## Glycine max LOC100802805 – Eukaryotic translation initiation factor 3 subunit D

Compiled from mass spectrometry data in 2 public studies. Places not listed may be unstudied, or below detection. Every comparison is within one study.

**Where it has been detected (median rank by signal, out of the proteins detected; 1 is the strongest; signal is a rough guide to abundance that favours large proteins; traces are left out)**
alternative protein food	#1600 of 4300 (1 study)
root	#3800 of 5500 (1 study)

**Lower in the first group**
flooding (2 days) vs non-flooded, in wild type, in roots including hypocotyl of 4-day-old soybean seedlings, cultivar Enrei: quantified only in WT control (n=3)